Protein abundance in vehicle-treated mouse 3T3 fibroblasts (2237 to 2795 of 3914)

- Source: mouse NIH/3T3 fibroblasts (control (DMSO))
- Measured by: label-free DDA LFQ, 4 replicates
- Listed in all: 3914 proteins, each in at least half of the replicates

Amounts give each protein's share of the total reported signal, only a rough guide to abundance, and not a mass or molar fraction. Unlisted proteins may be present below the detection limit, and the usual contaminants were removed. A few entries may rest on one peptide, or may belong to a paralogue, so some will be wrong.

rank	gene name	abundance (ppm)
2237	Lig3	25
2238	Tbl2	25
2239	Tmem106b	25
2240	Anapc4	25
2241	Aqr	25
2242	Naa20	25
2243	Hdgfl3	25
2244	Marcksl1	25
2245	Pdlim7	25
2246	Suox	25
2247	Larp4b	25
2248	Rpa2	25
2249	Prune1	25
2250	Trim32	25
2251	Ppm1a	25
2252	Hexa	25
2253	Gtf2f1	25
2254	Map1s	25
2255	Spag7	25
2256	Tmem33	25
2257	Pfn2	25
2258	Vcan	25
2259	Txndc9	25
2260	Pex19	25
2261	Map2k4	25
2262	Tacc2	25
2263	Nfkb1	25
2264	Psmg1	25
2265	L3hypdh	25
2266	Aaas	25
2267	Slc7a5	25
2268	Plbd2	25
2269	Trappc12	25
2270	Kgd4	25
2271	Grsf1	25
2272	Ndufa13	25
2273	Rab32/Rab29/Rab38	25
2274	Vps28	25
2275	Kntc1	25
2276	Pgam5	25
2277	Fnta	25
2278	Wls	25
2279	Eci2	25
2280	P3h4	25
2281	Coasy	25
2282	Arpin	25
2283	Appl1	25
2284	Ntmt1	25
2285	Thumpd3	24
2286	Mcmbp	24
2287	Mms19	24
2288	Rasa3/Rasa2	24
2289	Nfic/Nfia	24
2290	Cwc15	24
2291	Ppig	24
2292	Exoc7	24
2293	Lgalsl	24
2294	Armc6	24
2295	Cdk2/Cdk3	24
2296	Dcaf7	24
2297	Copg2	24
2298	Lsm6	24
2299	Uqcr10	24
2300	Ufsp2	24
2301	Eps8l2	24
2302	Taco1	24
2303	Poglut2	24
2304	Utp3	24
2305	Stx5	24
2306	Bckdha	24
2307	Bud31	24
2308	Cdc73	24
2309	Pals2	24
2310	Smyd5	24
2311	Ubl7	24
2312	Ly75	24
2313	Cnpy3	24
2314	Tm9sf2	24
2315	Snrpa	24
2316	Nedd8	24
2317	Vcpip1	24
2318	Klc2	24
2319	Tulp3	24
2320	Hells	24
2321	Msi2	24
2322	Atp6ap1	24
2323	Ubqln4	24
2324	Jak1	24
2325	Ndufc2	23
2326	Pde12	23
2327	Pdlim2	23
2328	Pccb	23
2329	Mon2	23
2330	Eif2b1	23
2331	Zwint	23
2332	Alg5	23
2333	Gpnmb	23
2334	Ncs1	23
2335	Nde1/Ndel1	23
2336	Rnaseh2a	23
2337	Ptgs2	23
2338	Mbd3	23
2339	Nherf1	23
2340	Rap2b/Rap2a/Rap2c	23
2341	Lss	23
2342	Mrps27	23
2343	Elp4	23
2344	Mrrf	23
2345	Denr	23
2346	Ipo8	23
2347	Hprt1	23
2348	Wipi2	23
2349	Gys1	23
2350	Dcun1d1	23
2351	Mrps17	23
2352	Mrps35	23
2353	Pvr	23
2354	Exosc10	23
2355	Setd7	23
2356	Ptpn1	23
2357	Dnajb6/Dnajb7	23
2358	Polr2m	23
2359	Kdelr1/Kdelr2	23
2360	Dnajc11	23
2361	Gstp2/Gstp1	23
2362	Pxdn	22
2363	Ssu72	22
2364	Iqsec1/Iqsec2	22
2365	Dimt1	22
2366	Lamtor2	22
2367	Ciao1	22
2368	Prkag1/Prkag2	22
2369	Ube2g2	22
2370	Mrpl1	22
2371	Galk2	22
2372	Eps15l1	22
2373	Naglu	22
2374	Nelfb	22
2375	Mrps15	22
2376	Smarcd2	22
2377	Map3k20	22
2378	Vps52	22
2379	Sltm	22
2380	Qrich1	22
2381	Rer1	22
2382	Cdk11b	22
2383	Fundc2	22
2384	Sik3	22
2385	Cd47	22
2386	Cpsf2	22
2387	Scml2	22
2388	Ube3c	22
2389	Trim16	22
2390	Chmp5	22
2391	Tsen34	22
2392	Sel1l	22
2393	Psmg4	22
2394	Dhcr24	22
2395	Mcat	22
2396	Fech	22
2397	Src/Hck/Lck	22
2398	Mettl13	22
2399	Phip/Brwd3/Brwd1	22
2400	Kif11	22
2401	Ikbip	22
2402	Vamp8	22
2403	Relch	21
2404	Lancl2	21
2405	Ercc6l	21
2406	Nvl	21
2407	Cdk9	21
2408	Ublcp1	21
2409	Utp6	21
2410	Dnph1	21
2411	Mcrip1	21
2412	Tfam	21
2413	Bak1	21
2414	Nol11	21
2415	Xpot	21
2416	Ldlr	21
2417	Trip13	21
2418	Prkra	21
2419	Crebbp	21
2420	Q5EBG8	21
2421	Dhrs7b	21
2422	Fhl2	21
2423	Ttc1	21
2424	Nr3c1	21
2425	Sdf4	21
2426	Rab11fip5	21
2427	Ppp6r1	21
2428	Slc39a7	21
2429	Exosc2	21
2430	Heatr5a	21
2431	Cnot3	21
2432	Gnaq	21
2433	Sin3a	21
2434	Ncoa5	21
2435	Kif4	21
2436	Taok1/Taok2	21
2437	Myo18a	21
2438	Nelfcd	21
2439	Dhx30	21
2440	Ddi2	21
2441	Mrpl40	20
2442	Cnot9	20
2443	Clpb	20
2444	Surf6	20
2445	Rnf213	20
2446	Cox7c	20
2447	Pkn2	20
2448	Timm9	20
2449	Slc1a4	20
2450	Pwp2	20
2451	Sap30bp	20
2452	Mapkapk2/Mapkapk3/Tssk3/…	20
2453	Nmt2	20
2454	Tubgcp2	20
2455	Ndufa8	20
2456	Nr2f2/Nr2f1	20
2457	Gpx4	20
2458	Pelo	20
2459	Slc5a3	20
2460	Psmg3	20
2461	Qsox2	20
2462	Kif15	20
2463	Fnbp1l	20
2464	Igfbp6	20
2465	Smpd4	20
2466	Dennd4c	20
2467	Lias	20
2468	Prp4k	20
2469	Abcc1	19
2470	Atp6v1d	19
2471	Tspan14	19
2472	Ubl5	19
2473	Fmnl3	19
2474	Gnl1	19
2475	Cggbp1	19
2476	Srp19	19
2477	Ist1	19
2478	Kcnab2	19
2479	Snx4	19
2480	Hs1bp3	19
2481	Clip2	19
2482	Ddx52	19
2483	Ppm1f	19
2484	Mrpl15	19
2485	Pml	19
2486	Fam162a	19
2487	Brk1	19
2488	Ppp2r5e	19
2489	Nmd3	19
2490	Palld	19
2491	Gnpda2	19
2492	Lrrc41	19
2493	Derl1	19
2494	Polr2l	19
2495	Tsnax	19
2496	Ilvbl	19
2497	Fam234a	19
2498	Ndufa6	19
2499	Dnajc24	19
2500	Pelp1	19
2501	Myo6	19
2502	Gemin5	19
2503	Sntb2	19
2504	Stat5b/Stat5a	19
2505	Itm2b	19
2506	Tma16	19
2507	Sil1	19
2508	Gnpda1	19
2509	Mecr	19
2510	Pbrm1	19
2511	Golph3	19
2512	Mrps26	19
2513	Rfk	19
2514	Vps37b	19
2515	Zranb2	19
2516	Degs1	19
2517	Pxn	19
2518	Akap1	19
2519	Acy1	19
2520	Coa7	18
2521	Tars2	18
2522	Creb1/Crem	18
2523	Cers5	18
2524	Drap1	18
2525	Isoc1	18
2526	Timp2	18
2527	Utp11	18
2528	Plxna1	18
2529	Edc3	18
2530	Mrpl38	18
2531	Fhl3	18
2532	Rabep1	18
2533	Ctps2	18
2534	Iscu	18
2535	Hint2	18
2536	Fam98a	18
2537	Pnkp	18
2538	Ube2r2	18
2539	Tbcc	18
2540	Atg3	18
2541	Mavs	18
2542	Mcub	18
2543	Pofut2	18
2544	Atl2/Atl1	18
2545	Arl8a	18
2546	Hirip3	18
2547	Ddrgk1	18
2548	Hmgcl	18
2549	Map4k4/Mink1	18
2550	Ltn1	18
2551	Las1l	18
2552	Ddx24	18
2553	Mrpl10	18
2554	Cdc34	18
2555	Smarcc1	18
2556	Usp10	18
2557	Actr10	18
2558	Obsl1	18
2559	Yap1	18
2560	Chm	18
2561	Tk1	18
2562	Ahsa2	18
2563	Alcam	18
2564	Ptrh1	18
2565	Wdr82	18
2566	Polr2h	18
2567	Kif21a/Kif27	18
2568	Adissp	18
2569	Emc2	18
2570	Arglu1	18
2571	Prkci	18
2572	Fstl1	18
2573	Rrp7a	18
2574	Golim4	18
2575	Ncdn	17
2576	Eif2b4	17
2577	Dpf2	17
2578	Dhrs13	17
2579	Dpm3	17
2580	Sepsecs	17
2581	Ints3	17
2582	Elmo2/Elmo1	17
2583	Hmgb3	17
2584	Myo9b	17
2585	Mre11	17
2586	Irf3	17
2587	Fhip2a/Fhip2b	17
2588	Sqle	17
2589	Pcm1	17
2590	Coq9	17
2591	Agk	17
2592	Kras	17
2593	Ppp4r3a	17
2594	Abcf3	17
2595	Ythdf3	17
2596	Apbb1ip	17
2597	Tsc22d1	17
2598	Zc3h11a	17
2599	Znf638	17
2600	Emg1	17
2601	Gpd1l/Gpd1	17
2602	Ppt1	17
2603	Mrpl46	17
2604	Mrpl49	17
2605	Eif1a	17
2606	Hydin	17
2607	Tex264	17
2608	Unc119b/Unc119	17
2609	Ngdn	17
2610	Pdcd10	17
2611	Prkab1/Prkab2	17
2612	Rhob	17
2613	Micos13	17
2614	Mob4	17
2615	Bnip1	17
2616	Eefsec	17
2617	Ccdc91	17
2618	Ifi30	17
2619	Acp2	17
2620	Gcc2	17
2621	Aar2	17
2622	Pola2	17
2623	Col5a2	17
2624	Clasp2	17
2625	Dido1	17
2626	Mri1	17
2627	Os9	17
2628	Sdhc	17
2629	Nqo2	17
2630	Fads1	17
2631	Mmp2	17
2632	Utp14a	17
2633	Wdr4	17
2634	Ppil2	16
2635	Nes	16
2636	Ppwd1	16
2637	Ndufa2	16
2638	Saal1	16
2639	Upp1	16
2640	Dhrs7	16
2641	Mrps31	16
2642	Mfap1b/Mfap1a	16
2643	Rcl1	16
2644	Mrps16	16
2645	Lox	16
2646	Nol7	16
2647	Mrpl4	16
2648	Fam91a1	16
2649	Arfgef2	16
2650	Vamp7	16
2651	Armc1	16
2652	Cds2	16
2653	Cdk8/Cdk19	16
2654	Axl/Mertk	16
2655	Isoc2a	16
2656	Nisch	16
2657	Cdkn1b	16
2658	Stxbp3	16
2659	Hmox1	16
2660	Uprt	16
2661	Mff	16
2662	Rasa1	16
2663	Ptcd3	16
2664	Sun1	16
2665	Gabpa	16
2666	Anapc7	16
2667	Nid1	16
2668	Ctcf/Ctcfl	16
2669	Mrps25	16
2670	Pycr1	16
2671	Snx7	16
2672	Rin1	16
2673	Srek1	16
2674	Bgn	16
2675	Lsm14a	16
2676	Ncor2	16
2677	Trmt10a	16
2678	Heatr6	16
2679	Nxt1/Nxt2	16
2680	Nubp1	16
2681	Exosc3	16
2682	Syap1	16
2683	Gstz1	16
2684	Nop9	16
2685	Cul4a	16
2686	Nosip	16
2687	Psmd10	16
2688	Msrb3	16
2689	Wasl	16
2690	Rnaseh2b	16
2691	Cdk4	16
2692	Spats2	15
2693	Senp3	15
2694	Paf1	15
2695	Rnf126	15
2696	Eed	15
2697	Ndufs6	15
2698	Rab35	15
2699	Naa35	15
2700	Ddx54	15
2701	Macroh2a2	15
2702	Kct2	15
2703	Cfap36	15
2704	Irf2bpl	15
2705	Pcca	15
2706	Angptl2/Angptl1	15
2707	Txnl4a	15
2708	Cd2bp2	15
2709	Erlec1	15
2710	Neo1	15
2711	Mrfap1	15
2712	Akr7a2	15
2713	Smyd2	15
2714	Phc2	15
2715	Wdr45b	15
2716	Wbp11	15
2717	Anapc2	15
2718	Hspa13	15
2719	Mrpl37	15
2720	Cnot2	15
2721	Mgst3	15
2722	Usp19	15
2723	Dcp1a	15
2724	Atxn7l3b	15
2725	Atp6v0a1	15
2726	Rab12	15
2727	Brd2	15
2728	Rbm22	15
2729	Pdzrn3	15
2730	Snf8	15
2731	Polr1e	15
2732	Glrx5	15
2733	Gatd1	15
2734	Cmtr1	15
2735	Tmed3	15
2736	Wbp2	15
2737	Atp6v1f	15
2738	Gpt2	15
2739	Nop53	15
2740	Eif4a2	15
2741	Lclat1	15
2742	Strip1/Strip2	15
2743	Dlgap4	15
2744	Trmt10c	15
2745	Micu1	15
2746	Erbin	15
2747	Gga1	15
2748	Hbs1l	15
2749	Polr2d	14
2750	Polr1a	14
2751	Bicd2	14
2752	Slmap	14
2753	Yipf3	14
2754	Pgpep1	14
2755	Exosc7	14
2756	Ppil3	14
2757	Txnrd2	14
2758	Pip4k2b	14
2759	Bles03	14
2760	Trmt6	14
2761	Svil	14
2762	Ndufa12	14
2763	Lemd2	14
2764	Zc3h18	14
2765	Vti1b	14
2766	Tns2	14
2767	Mgat1	14
2768	Ppp2r5c	14
2769	Prrc2b	14
2770	Cyp2d22	14
2771	Wdr70	14
2772	Pfdn4	14
2773	Exosc5	14
2774	Alkbh3	14
2775	Aga	14
2776	Snap47	14
2777	Ap1s1	14
2778	Cnnm4/Cnnm2	14
2779	Tbce	14
2780	Serpinf1	14
2781	Gid8	14
2782	Washc4	14
2783	Nxn	14
2784	Supv3l1	14
2785	Ddx31	14
2786	Ado	14
2787	Tspan6	14
2788	Nrp2	14
2789	Cask	14
2790	Aebp1	14
2791	Ghitm	14
2792	Tram1	14
2793	Glmn	14
2794	Ppp1r11	14
2795	Xpnpep3	14